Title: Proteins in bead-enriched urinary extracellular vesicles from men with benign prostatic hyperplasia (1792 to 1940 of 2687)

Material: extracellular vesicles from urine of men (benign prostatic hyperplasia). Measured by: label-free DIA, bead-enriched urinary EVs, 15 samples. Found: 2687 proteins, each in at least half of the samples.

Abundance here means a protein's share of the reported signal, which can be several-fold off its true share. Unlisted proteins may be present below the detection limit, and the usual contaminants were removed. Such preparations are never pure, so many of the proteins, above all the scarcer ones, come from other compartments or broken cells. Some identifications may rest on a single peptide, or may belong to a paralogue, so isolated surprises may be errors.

* FCGRT – IgG receptor FcRn large subunit p51 [P55899]  15 ppm, known location: cell membrane and endosome membrane
* MAN1B1 – Endoplasmic reticulum mannosyl-oligosaccharide 1,2-alpha-mannosidase [Q9UKM7]  15 ppm, known location: endoplasmic reticulum
* ANGPTL1 – Angiopoietin-related protein 1 [O95841]  15 ppm, known location: secreted
* IGLV3-27 – Immunoglobulin lambda variable 3-27 [P01718]  15 ppm, known location: secreted and cell membrane
* HDGF – Hepatoma-derived growth factor [P51858]  15 ppm, known location: nucleus and cytoplasm
* PARD6B – Partitioning defective 6 homolog beta [Q9BYG5]  15 ppm, known location: cytoplasm and cell membrane
* SLC47A1 – Multidrug and toxin extrusion protein 1 [Q96FL8]  14 ppm, known location: cell membrane and apical cell membrane
* SLAMF1 – Signaling lymphocytic activation molecule [Q13291]  14 ppm, known location: cell membrane and secreted
* SNX5 – Sorting nexin-5 [Q9Y5X3]  14 ppm, known location: endosome and early endosome
* LAIR2 – Leukocyte-associated immunoglobulin-like receptor 2 [Q6ISS4]  14 ppm, known location: secreted
* LYN – Tyrosine-protein kinase Lyn [P07948]  14 ppm, known location: cell membrane and nucleus
* CDC37 – Hsp90 co-chaperone Cdc37 [Q16543]  14 ppm, known location: cytoplasm
* PRG4 – Proteoglycan 4 [Q92954]  14 ppm, known location: secreted
* SDSL – Serine dehydratase-like [Q96GA7]  14 ppm
* IAH1 – Isoamyl acetate-hydrolyzing esterase 1 homolog [Q2TAA2]  14 ppm
* ADAM9 – Disintegrin and metalloproteinase domain-containing protein 9 [Q13443]  14 ppm, known location: cell membrane and secreted
* UBE2V2 – Ubiquitin-conjugating enzyme E2 variant 2 [Q15819]  14 ppm
* ACO2 – Aconitate hydratase, mitochondrial [Q99798]  14 ppm, known location: mitochondrion
* RAB25 – Ras-related protein Rab-25 [P57735]  14 ppm, known location: cell membrane and cytoplasmic vesicle
* CFHR5 – Complement factor H-related protein 5 [Q9BXR6]  14 ppm, known location: secreted
* CYB561 – Transmembrane ascorbate-dependent reductase CYB561 [P49447]  14 ppm, known location: cytoplasmic vesicle and secretory vesicle
* PDIA4 – Protein disulfide-isomerase A4 [P13667]  14 ppm, known location: endoplasmic reticulum and melanosome
* HRAS – GTPase HRas [P01112]  14 ppm, known location: cell membrane and Golgi
* PPM1L – Protein phosphatase 1L [Q5SGD2]  14 ppm, known location: membrane
* ZDHHC1 – Palmitoyltransferase ZDHHC1 [Q8WTX9]  14 ppm, known location: endosome membrane and endoplasmic reticulum
* C1QB – Complement C1q subcomponent subunit B [P02746]  14 ppm, known location: secreted and cell surface
* FKBP2 – Peptidyl-prolyl cis-trans isomerase FKBP2 [P26885]  14 ppm, known location: endoplasmic reticulum
* HBG2 – Hemoglobin subunit gamma-2 [P69892]  14 ppm
* RFNG – Beta-1,3-N-acetylglucosaminyltransferase radical fringe [Q9Y644]  14 ppm, known location: Golgi
* LANCL1 – Glutathione S-transferase LANCL1 [O43813]  14 ppm, known location: cytoplasm and cell membrane
* PLPBP – Pyridoxal phosphate homeostasis protein [O94903]  14 ppm
* NPR1 – Atrial natriuretic peptide receptor 1 [P16066]  14 ppm, known location: membrane
* MTPN – Myotrophin [P58546]  14 ppm, known location: cytoplasm and nucleus
* SLC4A4 – Electrogenic sodium bicarbonate cotransporter 1 [Q9Y6R1]  14 ppm, known location: basolateral cell membrane and cell membrane
* NR2C2AP – Nuclear receptor 2C2-associated protein [Q86WQ0]  14 ppm, known location: nucleus
* RCN3 – Reticulocalbin-3 [Q96D15]  14 ppm, known location: endoplasmic reticulum
* ATP6V1D – V-type proton ATPase subunit D [Q9Y5K8]  14 ppm, known location: membrane and cytoplasmic vesicle
* IGHV1-3 – Immunoglobulin heavy variable 1-3 [A0A0C4DH29]  14 ppm, known location: secreted and cell membrane
* XDH – Xanthine dehydrogenase/oxidase [P47989]  14 ppm, known location: cytoplasm and peroxisome
* PPBP – Platelet basic protein [P02775]  14 ppm, known location: secreted
* LILRB1 – Leukocyte immunoglobulin-like receptor subfamily B member 1 [Q8NHL6]  14 ppm, known location: cell membrane and secreted
* ISM2 – Isthmin-2 [Q6H9L7]  14 ppm, known location: secreted
* JAG1 – Protein jagged-1 [P78504]  14 ppm, known location: membrane and cell membrane
* CIB1 – Calcium and integrin-binding protein 1 [Q99828]  14 ppm, known location: membrane and cell membrane
* LHPP – Phospholysine phosphohistidine inorganic pyrophosphate phosphatase [Q9H008]  14 ppm, known location: cytoplasm and nucleus
* RANBP1 – Ran-specific GTPase-activating protein [P43487]  14 ppm
* SLC15A2 – Solute carrier family 15 member 2 [Q16348]  14 ppm, known location: apical cell membrane and cytoplasmic vesicle
* CPD – Carboxypeptidase D [O75976]  14 ppm, known location: cell membrane
* ADAM22 – Disintegrin and metalloproteinase domain-containing protein 22 [Q9P0K1]  14 ppm, known location: cell membrane and cell projection
* HLA-DMB – HLA class II histocompatibility antigen, DM beta chain [P28068]  14 ppm, known location: late endosome membrane and lysosome
* SLC22A2 – Solute carrier family 22 member 2 [O15244]  14 ppm, known location: basolateral cell membrane and basal cell membrane
* STARD10 – START domain-containing protein 10 [Q9Y365]  13 ppm, known location: cell projection and cilium
* KIR2DS5 – Killer cell immunoglobulin-like receptor 2DS5 [Q14953]  13 ppm, known location: cell membrane
* HSPD1 – 60 kDa heat shock protein, mitochondrial [P10809]  13 ppm, known location: mitochondrion
* SCARF2 – Scavenger receptor class F member 2 [Q96GP6]  13 ppm, known location: membrane
* EFNA2 – Ephrin-A2 [O43921]  13 ppm, known location: cell membrane
* CARHSP1 – Calcium-regulated heat-stable protein 1 [Q9Y2V2]  13 ppm, known location: cytoplasm and p-body
* ARHGAP1 – Rho GTPase-activating protein 1 [Q07960]  13 ppm, known location: cytoplasm
* MUC13 – Mucin-13 [Q9H3R2]  13 ppm, known location: cell membrane and apical cell membrane
* PMEL – Melanocyte protein PMEL [P40967]  13 ppm, known location: endoplasmic reticulum and Golgi
* SUGT1 – Protein SGT1 homolog [Q9Y2Z0]  13 ppm, known location: cytoplasm and nucleus
* ABRACL – Costars family protein ABRACL [Q9P1F3]  13 ppm
* PFDN5 – Prefoldin subunit 5 [Q99471]  13 ppm, known location: nucleus and cytoplasm
* SLITRK6 – SLIT and NTRK-like protein 6 [Q9H5Y7]  13 ppm, known location: cell membrane
* NQO1 – NAD(P)H dehydrogenase [quinone] 1 [P15559]  13 ppm, known location: cytoplasm and cytosol
* TRABD2B – Metalloprotease TIKI2 [A6NFA1]  13 ppm, known location: cell membrane
* FAM3A – Protein FAM3A [P98173]  13 ppm, known location: secreted
* OTUB1 – Ubiquitin thioesterase OTUB1 [Q96FW1]  13 ppm, known location: cytoplasm
* SH3GL1 – Endophilin-A2 [Q99961]  13 ppm, known location: cytoplasm and early endosome membrane
* IGLV6-57 – Immunoglobulin lambda variable 6-57 [P01721]  13 ppm, known location: secreted and cell membrane
* BLVRA – Biliverdin reductase A [P53004]  13 ppm, known location: cytoplasm and cytosol
* BAIAP2L1 – BAR/IMD domain-containing adapter protein 2-like 1 [Q9UHR4]  13 ppm, known location: cytoplasm and cytoskeleton
* PITHD1 – PITH domain-containing protein 1 [Q9GZP4]  13 ppm, known location: cytoplasm
* PDLIM5 – PDZ and LIM domain protein 5 [Q96HC4]  13 ppm, known location: postsynaptic density and presynapse
* URB1 – Nucleolar pre-ribosomal-associated protein 1 [O60287]  13 ppm, known location: nucleus and nucleolus
* NAP1L4 – Nucleosome assembly protein 1-like 4 [Q99733]  13 ppm, known location: nucleus and cytoplasm
* RAB13 – Ras-related protein Rab-13 [P51153]  13 ppm, known location: cell membrane and cytoplasmic vesicle membrane
* CX3CL1 – Fractalkine [P78423]  13 ppm, known location: cell membrane and secreted
* IGLV3-16 – Immunoglobulin lambda variable 3-16 [A0A075B6K0]  13 ppm, known location: secreted and cell membrane
* ANO6 – Anoctamin-6 [Q4KMQ2]  13 ppm, known location: cell membrane
* NPHS1 – Nephrin [O60500]  13 ppm, known location: cell membrane
* PRAP1 – Proline-rich acidic protein 1 [Q96NZ9]  13 ppm, known location: secreted and endoplasmic reticulum
* SLC31A1 – High affinity copper uptake protein 1 [O15431]  13 ppm, known location: cell membrane and early endosome membrane
* CST4 – Cystatin-S [P01036]  13 ppm, known location: secreted
* HLA-DMA – HLA class II histocompatibility antigen, DM alpha chain [P28067]  13 ppm, known location: late endosome membrane and lysosome
* RAB9B – Ras-related protein Rab-9B [Q9NP90]  13 ppm, known location: cell membrane and cytoplasmic vesicle
* SKP1 – S-phase kinase-associated protein 1 [P63208]  13 ppm
* DNASE1L1 – Deoxyribonuclease-1-like 1 [P49184]  13 ppm, known location: endoplasmic reticulum
* PCDH7 – Protocadherin-7 [O60245]  13 ppm, known location: cell membrane
* IGLV5-37 – Immunoglobulin lambda variable 5-37 [A0A075B6J1]  13 ppm, known location: secreted and cell membrane
* GPHN – Gephyrin [Q9NQX3]  13 ppm, known location: postsynaptic cell membrane and cell membrane
* LAMTOR3 – Ragulator complex protein LAMTOR3 [Q9UHA4]  13 ppm, known location: late endosome membrane
* PPIL1 – Peptidyl-prolyl cis-trans isomerase-like 1 [Q9Y3C6]  13 ppm, known location: nucleus
* LRP1 – Prolow-density lipoprotein receptor-related protein 1 [Q07954]  13 ppm, known location: cell membrane and membrane
* CEACAM7 – Cell adhesion molecule CEACAM7 [Q14002]  13 ppm, known location: cell membrane and apical cell membrane
* AIFM1 – Apoptosis-inducing factor 1, mitochondrial [O95831]  13 ppm, known location: mitochondrion and cytoplasm
* HSPH1 – Heat shock protein 105 kDa [Q92598]  13 ppm, known location: cytoplasm
* CD82 – CD82 antigen [P27701]  13 ppm, known location: cell membrane and cytoplasmic vesicle
* HLA-H – Putative HLA class I histocompatibility antigen, alpha chain H [P01893]  12 ppm, known location: cell membrane
* ADH1C – Alcohol dehydrogenase 1C [P00326]  12 ppm, known location: cytoplasm
* ITIH3 – Inter-alpha-trypsin inhibitor heavy chain H3 [Q06033]  12 ppm, known location: secreted
* MET – Hepatocyte growth factor receptor [P08581]  12 ppm, known location: membrane and secreted
* SCAMP2 – Secretory carrier-associated membrane protein 2 [O15127]  12 ppm, known location: Golgi and recycling endosome membrane
* C1QBP – Complement component 1 Q subcomponent-binding protein, mitochondrial [Q07021]  12 ppm, known location: mitochondrion and nucleus
* DCTN2 – Dynactin subunit 2 [Q13561]  12 ppm, known location: cytoplasm and cytoskeleton
* PLIN3 – Perilipin-3 [O60664]  12 ppm, known location: lipid droplet and endosome membrane
* IGHV4-4 – Immunoglobulin heavy variable 4-4 [A0A075B6R2]  12 ppm, known location: secreted and cell membrane
* LGI2 – Leucine-rich repeat LGI family member 2 [Q8N0V4]  12 ppm, known location: secreted
* SCRN1 – Secernin-1 [Q12765]  12 ppm, known location: cytoplasm
* IGHV1-46 – Immunoglobulin heavy variable 1-46 [P01743]  12 ppm, known location: secreted and cell membrane
* ARPC1B – Actin-related protein 2/3 complex subunit 1B [O15143]  12 ppm, known location: cytoplasm and cytoskeleton
* DDI2 – Protein DDI1 homolog 2 [Q5TDH0]  12 ppm, known location: cytoplasm and cytosol
* TPM3 – Tropomyosin alpha-3 chain [P06753]  12 ppm, known location: cytoplasm and cytoskeleton
* IFNAR1 – Interferon alpha/beta receptor 1 [P17181]  12 ppm, known location: cell membrane and late endosome
* TNFRSF21 – Tumor necrosis factor receptor superfamily member 21 [O75509]  12 ppm, known location: cell membrane
* SLC5A1 – Sodium/glucose cotransporter 1 [P13866]  12 ppm, known location: apical cell membrane
* EIF1B/EIF1 – Eukaryotic translation initiation factor 1b [O60739]  12 ppm
* VCAN – Versican core protein [P13611]  12 ppm, known location: secreted and extracellular space
* TBCA – Tubulin-specific chaperone A [O75347]  12 ppm, known location: cytoplasm and cytoskeleton
* GET3 – ATPase GET3 [O43681]  12 ppm, known location: cytoplasm and endoplasmic reticulum
* PCYT2 – Ethanolamine-phosphate cytidylyltransferase [Q99447]  12 ppm
* PAFAH1B1 – Platelet-activating factor acetylhydrolase IB subunit beta [P43034]  12 ppm, known location: cytoplasm and cytoskeleton
* GBF1 – Golgi-specific brefeldin A-resistance guanine nucleotide exchange factor 1 [Q92538]  12 ppm, known location: Golgi and endoplasmic reticulum
* KIAA1549 – UPF0606 protein KIAA1549 [Q9HCM3]  12 ppm, known location: membrane and cell projection
* BCO2 – Carotenoid-cleaving dioxygenase, mitochondrial [Q9BYV7]  12 ppm, known location: mitochondrion
* B4GALT3 – Beta-1,4-galactosyltransferase 3 [O60512]  12 ppm, known location: Golgi
* LRP11 – Low-density lipoprotein receptor-related protein 11 [Q86VZ4]  12 ppm, known location: membrane
* SLC35F6 – Solute carrier family 35 member F6 [Q8N357]  12 ppm, known location: mitochondrion and lysosome
* REXO2 – Oligoribonuclease, mitochondrial [Q9Y3B8]  12 ppm, known location: mitochondrion and cytoplasm
* TMEM52B – Transmembrane protein 52B [Q4KMG9]  12 ppm, known location: membrane
* THBD – Thrombomodulin [P07204]  12 ppm, known location: membrane
* PLCD1 – 1-phosphatidylinositol 4,5-bisphosphate phosphodiesterase delta-1 [P51178]  12 ppm
* PCDHA3 – Protocadherin alpha-3 [Q9Y5H8]  12 ppm, known location: cell membrane
* MGAT1 – Alpha-1,3-mannosyl-glycoprotein 2-beta-N-acetylglucosaminyltransferase [P26572]  12 ppm, known location: Golgi and cytoplasm
* SLC17A3 – Sodium-dependent phosphate transport protein 4 [O00476]  12 ppm, known location: endoplasmic reticulum and cell membrane
* ERV3-1 – Endogenous retrovirus group 3 member 1 Env polyprotein [Q14264]  12 ppm, known location: virion
* TSPAN2 – Tetraspanin-2 [O60636]  12 ppm, known location: membrane
* HMGB2 – High mobility group protein B2 [P26583]  12 ppm, known location: nucleus and chromosome
* CRHBP – Corticotropin-releasing factor-binding protein [P24387]  12 ppm, known location: secreted
* JPT2 – Jupiter microtubule associated homolog 2 [Q9H910]  12 ppm, known location: cytoplasm and nucleus
* ABHD14A – Protein ABHD14A [Q9BUJ0]  12 ppm, known location: cytoplasm and membrane
* GATD1 – Glutamine amidotransferase-like class 1 domain-containing protein 1 [Q8NB37]  12 ppm, known location: secreted and early endosome
* TMEM63A – Mechanosensitive cation channel TMEM63A [O94886]  12 ppm, known location: lysosome and early endosome membrane
* SLC22A8 – Organic anion transporter 3 [Q8TCC7]  12 ppm, known location: basolateral cell membrane
* DYNLL2 – Dynein light chain 2, cytoplasmic [Q96FJ2]  12 ppm, known location: cytoplasm and cytoskeleton
* TWSG1 – Twisted gastrulation protein homolog 1 [Q9GZX9]  12 ppm, known location: secreted
* PSMB3 – Proteasome subunit beta type-3 [P49720]  12 ppm, known location: cytoplasm and nucleus
* CRNN – Cornulin [Q9UBG3]  12 ppm, known location: cytoplasm
* DLL1 – Delta-like protein 1 [O00548]  12 ppm, known location: apical cell membrane and cell junction